# Salmo salar LOC106580821 (Transgelin)

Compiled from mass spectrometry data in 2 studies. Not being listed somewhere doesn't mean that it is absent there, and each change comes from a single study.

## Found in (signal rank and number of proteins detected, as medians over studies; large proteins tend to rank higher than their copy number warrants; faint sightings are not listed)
* foodcrust | rank 130 of 190 (1 study)
* medulla oblongata | rank 1200 of 9100 (1 study)
* telencephalon | rank 1500 of 9700 (1 study)
* optic tectum | rank 1800 of 9400 (1 study)
* pituitary gland | rank 2000 of 9400 (1 study)
* cerebellum | rank 2400 of 9300 (1 study)